**Proteome of untagged parental E14 mouse embryonic stem cells treated with DMSO (rows 1–266 of 6126)**

Untagged parental mouse E14 embryonic stem cells were grown in serum-free 2i/LIF medium and treated with DMSO, the vehicle for the degrader dTAG-V1. They serve as a baseline for the parental line from which a degron-tagged ZFP143 line was derived. Whole-cell lysates were digested and analysed by label-free data-independent acquisition mass spectrometry.

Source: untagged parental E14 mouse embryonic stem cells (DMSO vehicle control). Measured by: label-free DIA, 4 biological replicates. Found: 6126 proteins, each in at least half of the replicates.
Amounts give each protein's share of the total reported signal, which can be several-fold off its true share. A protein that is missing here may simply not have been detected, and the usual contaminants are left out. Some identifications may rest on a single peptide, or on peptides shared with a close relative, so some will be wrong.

- H2ax/H2ac21 – Histone H2AX | 6.4%
- H2bc14/H2bc3/H2bc18 – Histone H2B type 1-M | 6.2%
- H4c1 – Histone H4 | 5.4%
- H3-5/H3c1/H3c2/… – Histone H3.3C | 4.2%
- Actb/Actg1 – Actin, cytoplasmic 1 | 2.5%
- Gapdh – Glyceraldehyde-3-phosphate dehydrogenase | 2.1%
- Ppia – Peptidyl-prolyl cis-trans isomerase A | 1.2%
- Eef1a1/Eef1a2 – Elongation factor 1-alpha 1 | 0.96%
- H1-2/H1-3 – Histone H1.2 | 0.73%
- Mif – Macrophage migration inhibitory factor | 0.72%
- Hspa8 – Heat shock cognate 71 kDa protein | 0.72%
- Hsp90ab1 – Heat shock protein HSP 90-beta | 0.69%
- Pkm – Pyruvate kinase PKM | 0.53%
- Rpl6 – Large ribosomal subunit protein eL6 | 0.51%
- Eno1 – Alpha-enolase | 0.49%
- Hsp90aa1/Hsp90ab1 – Heat shock protein HSP 90-alpha | 0.48%
- Prdx1 – Peroxiredoxin-1 | 0.46%
- Rpl22 – Large ribosomal subunit protein eL22 | 0.45%
- Npm1 – Nucleophosmin | 0.43%
- Rpl12 – Large ribosomal subunit protein uL11 | 0.39%
- Rps18 – Small ribosomal subunit protein uS13 | 0.39%
- Rpl27a – Large ribosomal subunit protein uL15 | 0.37%
- Tuba3a/Tuba4a/Tuba1c/… – Tubulin alpha-3 chain | 0.35%
- Hspa2/Hspa8 – Heat shock-related 70 kDa protein 2 | 0.34%
- Rps6 – Small ribosomal subunit protein eS6 | 0.34%
- Hnrnpa1 – Heterogeneous nuclear ribonucleoprotein A1 | 0.34%
- Rps25 – Small ribosomal subunit protein eS25 | 0.34%
- Sfn/Ywhag/Ywhae/… – 14-3-3 protein sigma | 0.34%
- Rps8 – Small ribosomal subunit protein eS8 | 0.34%
- Rps23 – Small ribosomal subunit protein uS12 | 0.34%
- Sod1 – Superoxide dismutase [Cu-Zn] | 0.33%
- Rpl30 – Large ribosomal subunit protein eL30 | 0.33%
- Rps26 – Small ribosomal subunit protein eS26 | 0.33%
- Ncl – Nucleolin | 0.33%
- H1-5 – Histone H1.5 | 0.33%
- Ckb – Creatine kinase B-type | 0.32%
- Rpl7a – Large ribosomal subunit protein eL8 | 0.31%
- Nme1/Nme2 – Nucleoside diphosphate kinase A | 0.31%
- Tubb5/Tubb2a/Tubb2b/… – Tubulin beta-5 chain | 0.31%
- Rps4x – Small ribosomal subunit protein eS4 | 0.3%
- Rpl31 – Large ribosomal subunit protein eL31 | 0.3%
- Rpl18 – Large ribosomal subunit protein eL18 | 0.3%
- Tubb4b/Tubb4a – Tubulin beta-4B chain | 0.29%
- Cfl1/Cfl2 – Cofilin-1 | 0.29%
- Trim28 – Transcription intermediary factor 1-beta | 0.28%
- Aldoa – Fructose-bisphosphate aldolase A | 0.28%
- Rpl13a – Large ribosomal subunit protein uL13 | 0.28%
- Cct8 – T-complex protein 1 subunit theta | 0.26%
- Rpsa – Small ribosomal subunit protein uS2 | 0.26%
- Rpl35a – Large ribosomal subunit protein eL33 | 0.25%
- Rpl14 – Large ribosomal subunit protein eL14 | 0.25%
- Hspe1 – 10 kDa heat shock protein, mitochondrial | 0.25%
- Rpl4 – Large ribosomal subunit protein uL4 | 0.25%
- Rpl3 – Large ribosomal subunit protein uL3 | 0.25%
- Rpl13 – Large ribosomal subunit protein eL13 | 0.24%
- Rpl15 – Large ribosomal subunit protein eL15 | 0.24%
- Rpl10l/Rpl10 – Large ribosomal subunit protein uL16-like | 0.24%
- H2ac4/H2ac6/H2ac7/… – Histone H2A type 1-B | 0.23%
- H2az1/H2az2 – Histone H2A.Z | 0.23%
- Srsf3 – Serine/arginine-rich splicing factor 3 | 0.23%
- H1-1 – Histone H1.1 | 0.23%
- Rpl8 – Large ribosomal subunit protein uL2 | 0.23%
- Hnrnpa3 – Heterogeneous nuclear ribonucleoprotein A3 | 0.23%
- Ptma – Prothymosin alpha | 0.22%
- Rps3 – Small ribosomal subunit protein uS3 | 0.22%
- Atp5f1a – ATP synthase F(1) complex subunit alpha, mitochondrial | 0.22%
- Hnrnpu – Heterogeneous nuclear ribonucleoprotein U | 0.22%
- Eef2 – Elongation factor 2 | 0.22%
- Camsap3 – Calmodulin-regulated spectrin-associated protein 3 | 0.22%
- Slc25a4/Slc25a5 – ADP/ATP translocase 1 | 0.22%
- Rps11 – Small ribosomal subunit protein uS17 | 0.21%
- Ptges3 – Prostaglandin E synthase 3 | 0.21%
- Eif5a – Eukaryotic translation initiation factor 5A-1 | 0.21%
- Rps3a – Small ribosomal subunit protein eS1 | 0.21%
- Pcbp3/Pcbp1/Pcbp2 – Poly(rC)-binding protein 3 | 0.21%
- Prdx4/Prdx1 – Peroxiredoxin-4 | 0.21%
- Rps13 – Small ribosomal subunit protein uS15 | 0.21%
- Rpl11 – Large ribosomal subunit protein uL5 | 0.21%
- Set – Protein SET | 0.2%
- Atp5f1b – ATP synthase F(1) complex catalytic subunit beta, mitochondrial | 0.19%
- Rpl23a – Large ribosomal subunit protein uL23 | 0.19%
- Hnrnpab – Heterogeneous nuclear ribonucleoprotein A/B | 0.19%
- Rpl35 – Large ribosomal subunit protein uL29 | 0.19%
- Hnrnpa2b1 – Heterogeneous nuclear ribonucleoproteins A2/B1 | 0.19%
- Rpl7 – Large ribosomal subunit protein uL30 | 0.19%
- Rps19 – Small ribosomal subunit protein eS19 | 0.18%
- Rpl24 – Large ribosomal subunit protein eL24 | 0.18%
- Rpl26 – Large ribosomal subunit protein uL24 | 0.18%
- Hnrnpc – Heterogeneous nuclear ribonucleoproteins C1/C2 | 0.18%
- Rps14 – Small ribosomal subunit protein uS11 | 0.18%
- Rps27/Rps27l – Small ribosomal subunit protein eS27 | 0.17%
- Rpl10a – Large ribosomal subunit protein uL1 | 0.17%
- Rplp2 – Large ribosomal subunit protein P2 | 0.17%
- Srsf2 – Serine/arginine-rich splicing factor 2 | 0.16%
- Anp32a/Anp32b – Acidic leucine-rich nuclear phosphoprotein 32 family member A | 0.16%
- Tkt – Transketolase | 0.16%
- Hnrnpm – Heterogeneous nuclear ribonucleoprotein M | 0.16%
- Eftud2/Eef2 – 116 kDa U5 small nuclear ribonucleoprotein component | 0.16%
- Rpl27 – Large ribosomal subunit protein eL27 | 0.16%
- Fkbp4 – Peptidyl-prolyl cis-trans isomerase FKBP4 | 0.16%
- Pgk1 – Phosphoglycerate kinase 1 | 0.16%
- Hmgb2 – High mobility group protein B2 | 0.16%
- Pcna – Proliferating cell nuclear antigen | 0.16%
- Rps7 – Small ribosomal subunit protein eS7 | 0.16%
- Hnrnpd – Heterogeneous nuclear ribonucleoprotein D0 | 0.16%
- Pfn1 – Profilin-1 | 0.16%
- Arhgdia – Rho GDP-dissociation inhibitor 1 | 0.15%
- Hspa9 – Stress-70 protein, mitochondrial | 0.15%
- Rps21 – Small ribosomal subunit protein eS21 | 0.15%
- Ftl1 – Ferritin light chain 1 | 0.15%
- G3bp1 – Ras GTPase-activating protein-binding protein 1 | 0.15%
- Hspd1 – 60 kDa heat shock protein, mitochondrial | 0.15%
- Rpl29 – Large ribosomal subunit protein eL29 | 0.15%
- Rpl34 – Large ribosomal subunit protein eL34 | 0.15%
- Nup85 – Nuclear pore complex protein Nup85 | 0.15%
- Srp68 – Signal recognition particle subunit SRP68 | 0.15%
- Naca – Nascent polypeptide-associated complex subunit alpha, muscle-specific form | 0.15%
- Hsp90b1/Hsp90ab1 – Endoplasmin | 0.14%
- Nasp – Nuclear autoantigenic sperm protein | 0.14%
- Rpl36a – Large ribosomal subunit protein eL42 | 0.14%
- Rab8a/Rab4a/Rab10/… – Ras-related protein Rab-8A | 0.14%
- Rps28 – Small ribosomal subunit protein eS28 | 0.14%
- Ywhag/Ywhaq/Ywhah/… – 14-3-3 protein gamma | 0.14%
- Sfpq/Nono – Splicing factor, proline- and glutamine-rich | 0.14%
- Hnrnpk – Heterogeneous nuclear ribonucleoprotein K | 0.14%
- Vim – Vimentin | 0.14%
- Pdia3 – Protein disulfide-isomerase A3 | 0.14%
- Rpl5 – Large ribosomal subunit protein uL18 | 0.14%
- Rps20 – Small ribosomal subunit protein uS10 | 0.14%
- H1-4/H1-5/H1-3 – Histone H1.4 | 0.14%
- Hint1 – Adenosine 5'-monophosphoramidase HINT1 | 0.14%
- Sumo2/Sumo3 – Small ubiquitin-related modifier 2 | 0.13%
- Pa2g4 – Proliferation-associated protein 2G4 | 0.13%
- Rps9 – Small ribosomal subunit protein uS4 | 0.13%
- Hspa5 – Endoplasmic reticulum chaperone BiP | 0.13%
- Ran – GTP-binding nuclear protein Ran | 0.13%
- Rps2 – Small ribosomal subunit protein uS5 | 0.13%
- Eif4a2/Eif4a1 – Eukaryotic initiation factor 4A-II | 0.13%
- Cct4 – T-complex protein 1 subunit delta | 0.13%
- Rps17 – Small ribosomal subunit protein eS17 | 0.13%
- Ywhaz – 14-3-3 protein zeta/delta | 0.13%
- Rpl19 – Large ribosomal subunit protein eL19 | 0.13%
- Rps15a – Small ribosomal subunit protein uS8 | 0.13%
- Psma1 – Proteasome subunit alpha type-1 | 0.12%
- Ddx5 – Probable ATP-dependent RNA helicase DDX5 | 0.12%
- Calm1/Calm2/Calm3 – Calmodulin-1 | 0.12%
- Lmnb1 – Lamin-B1 | 0.12%
- Rps27a/Uba52 – Ubiquitin-ribosomal protein eS31 fusion protein | 0.12%
- Nme2 – Nucleoside diphosphate kinase B | 0.12%
- Mdh2 – Malate dehydrogenase, mitochondrial | 0.12%
- Rpl23 – Large ribosomal subunit protein uL14 | 0.12%
- Rps5 – Small ribosomal subunit protein uS7 | 0.12%
- Rpl36 – Large ribosomal subunit protein eL36 | 0.12%
- Serbp1 – SERPINE1 mRNA-binding protein 1 | 0.12%
- Tpm3 – Tropomyosin alpha-3 chain | 0.12%
- Pabpc1 – Polyadenylate-binding protein 1 | 0.12%
- Rps12 – Small ribosomal subunit protein eS12 | 0.11%
- Fau – Ubiquitin-like FUBI-ribosomal protein eS30 fusion protein | 0.11%
- Hspb1 – Heat shock protein beta-1 | 0.11%
- Impdh2 – Inosine-5'-monophosphate dehydrogenase 2 | 0.11%
- Ywhaq – 14-3-3 protein theta | 0.11%
- Pcbp1 – Poly(rC)-binding protein 1 | 0.1%
- Rpl17 – Large ribosomal subunit protein uL22 | 0.1%
- Phb1 – Prohibitin 1 | 0.1%
- Aldoc/Aldoa – Fructose-bisphosphate aldolase C | 0.1%
- Eef1d – Elongation factor 1-delta | 0.1%
- Rpl39 – Large ribosomal subunit protein eL39 | 0.1%
- Vdac1 – Non-selective voltage-gated ion channel VDAC1 | 0.1%
- Stip1 – Stress-induced-phosphoprotein 1 | 0.1%
- Eef1g – Elongation factor 1-gamma | 0.1%
- Lap3 – Cytosol aminopeptidase | 0.099%
- Rps16 – Small ribosomal subunit protein uS9 | 0.099%
- Abcb6 – ATP-binding cassette sub-family B member 6 | 0.099%
- Pgam1 – Phosphoglycerate mutase 1 | 0.099%
- Snrpb – Small nuclear ribonucleoprotein-associated protein B | 0.098%
- Ppib – Peptidyl-prolyl cis-trans isomerase B | 0.098%
- Kpnb1 – Importin subunit beta-1 | 0.098%
- Rplp0 – Large ribosomal subunit protein uL10 | 0.097%
- Tpi1 – Triosephosphate isomerase | 0.096%
- Anp32b – Acidic leucine-rich nuclear phosphoprotein 32 family member B | 0.095%
- Snrpg – Small nuclear ribonucleoprotein G | 0.095%
- Igf2bp1 – Insulin-like growth factor 2 mRNA-binding protein 1 | 0.095%
- Ass1 – Argininosuccinate synthase | 0.094%
- D1Pas1/Ddx17/Ddx5/… – Putative ATP-dependent RNA helicase Pl10 | 0.094%
- Nop14 – Nucleolar protein 14 | 0.091%
- Txn – Thioredoxin | 0.09%
- Rpl37 – Large ribosomal subunit protein eL37 | 0.089%
- Mreg – Melanoregulin | 0.088%
- Cct2 – T-complex protein 1 subunit beta | 0.088%
- Shmt2 – Serine hydroxymethyltransferase, mitochondrial | 0.088%
- Rpl21 – Large ribosomal subunit protein eL21 | 0.086%
- Hmgb1 – High mobility group protein B1 | 0.086%
- Ahcy – Adenosylhomocysteinase | 0.086%
- Macroh2a2/Macroh2a1 – Core histone macro-H2A.2 | 0.086%
- Pebp1 – Phosphatidylethanolamine-binding protein 1 | 0.085%
- Srsf5/Srsf6/Srsf4 – Serine/arginine-rich splicing factor 5 | 0.085%
- Cct6a/Cct6b – T-complex protein 1 subunit zeta | 0.085%
- Fabp3 – Fatty acid-binding protein, heart | 0.083%
- Rpl9 – Large ribosomal subunit protein uL6 | 0.083%
- Rpl28 – Large ribosomal subunit protein eL28 | 0.082%
- Cct3 – T-complex protein 1 subunit gamma | 0.082%
- Hnrnpl – Heterogeneous nuclear ribonucleoprotein L | 0.081%
- Prdx2 – Peroxiredoxin-2 | 0.08%
- Vat1 – Synaptic vesicle membrane protein VAT-1 homolog | 0.08%
- Rpl18a – Large ribosomal subunit protein eL20 | 0.079%
- Rhoc/Rhoa – Rho-related GTP-binding protein RhoC | 0.078%
- Sgo2a – Shugoshin 2A | 0.076%
- Cct7 – T-complex protein 1 subunit eta | 0.076%
- Stmn1/Stmn2 – Stathmin | 0.075%
- P4hb – Protein disulfide-isomerase | 0.074%
- Slc25a3 – Solute carrier family 25 member 3 | 0.073%
- Vcp – Transitional endoplasmic reticulum ATPase | 0.072%
- Tubb2b – Tubulin beta-2B chain | 0.072%
- Atp5f1d – ATP synthase F(1) complex subunit delta, mitochondrial | 0.072%
- Atp1a1 – Sodium/potassium-transporting ATPase subunit alpha-1 | 0.07%
- Slc3a2 – Amino acid transporter heavy chain SLC3A2 | 0.07%
- Krt8/Vim/Krt76/… – Keratin, type II cytoskeletal 8 | 0.07%
- Fkbp1a – Peptidyl-prolyl cis-trans isomerase FKBP1A | 0.07%
- Tmprss13 – Transmembrane protease serine 13 | 0.069%
- Rps10 – Small ribosomal subunit protein eS10 | 0.068%
- Eef1b – Elongation factor 1-beta | 0.068%
- Tardbp – TAR DNA-binding protein 43 | 0.067%
- Rpl37a – Large ribosomal subunit protein eL43 | 0.067%
- Fkbp3 – Peptidyl-prolyl cis-trans isomerase FKBP3 | 0.067%
- Mcm5 – DNA replication licensing factor MCM5 | 0.066%
- Cct5 – T-complex protein 1 subunit epsilon | 0.065%
- Actn4/Actn1 – Alpha-actinin-4 | 0.065%
- Rpl32 – Large ribosomal subunit protein eL32 | 0.065%
- Ranbp1 – Ran-specific GTPase-activating protein | 0.064%
- Park7 – Parkinson disease protein 7 homolog | 0.064%
- Cdv3 – Protein CDV3 | 0.064%
- Srsf6 – Serine/arginine-rich splicing factor 6 | 0.063%
- Nap1l1/Nap1l4 – Nucleosome assembly protein 1-like 1 | 0.063%
- Hspa4 – Heat shock 70 kDa protein 4 | 0.063%
- Fmr1/Fxr1/Fxr2 – Fragile X messenger ribonucleoprotein 1 | 0.063%
- Eif4h – Eukaryotic translation initiation factor 4H | 0.063%
- Eif4b – Eukaryotic translation initiation factor 4B | 0.063%
- Hnrnpf – Heterogeneous nuclear ribonucleoprotein F | 0.063%
- Etfb – Electron transfer flavoprotein subunit beta | 0.062%
- Snrpd3 – Small nuclear ribonucleoprotein Sm D3 | 0.061%
- Ptbp1 – Polypyrimidine tract-binding protein 1 | 0.061%
- Mcm3 – DNA replication licensing factor MCM3 | 0.061%
- Asns – Asparagine synthetase [glutamine-hydrolyzing] | 0.06%
- Ldha – L-lactate dehydrogenase A chain | 0.06%
- Tcp1 – T-complex protein 1 subunit alpha | 0.06%
- Phb2 – Prohibitin-2 | 0.059%
- Vdac2 – Non-selective voltage-gated ion channel VDAC2 | 0.059%
- Rps15 – Small ribosomal subunit protein uS19 | 0.059%
- Has1 – Hyaluronan synthase 1 | 0.058%
- Rbmxl1 – RNA binding motif protein, X-linked-like-1 | 0.058%
- Rnps1 – RNA-binding protein with serine-rich domain 1 | 0.058%
- Tmpo – Lamina-associated polypeptide 2, isoforms beta/delta/epsilon/gamma | 0.057%
- Cse1l – Exportin-2 | 0.057%
- Khsrp – Far upstream element-binding protein 2 | 0.057%
- G3bp2 – Ras GTPase-activating protein-binding protein 2 | 0.056%
- Cacybp – Calcyclin-binding protein | 0.056%
- Mybbp1a – Myb-binding protein 1A | 0.056%
- Atox1 – Copper transport protein ATOX1 | 0.056%
- Syncrip – Heterogeneous nuclear ribonucleoprotein Q | 0.055%
- Alyref – THO complex subunit 4 | 0.054%
- Cbx3 – Chromobox protein homolog 3 | 0.053%
- Kgd4 – Alpha-ketoglutarate dehydrogenase component 4 | 0.053%
- Pfdn2 – Prefoldin subunit 2 | 0.053%
- Srsf7 – Serine/arginine-rich splicing factor 7 | 0.052%
- Prpf4 – U4/U6 small nuclear ribonucleoprotein Prp4 | 0.052%
- St13 – Hsc70-interacting protein | 0.051%

Histones, cytoplasmic actin, GAPDH, cyclophilin A, elongation factor 1-alpha and cytosolic ribosomal proteins dominate the top of the list. Glycolytic enzymes and chaperones are also prominent, typical of proliferating naive stem cells.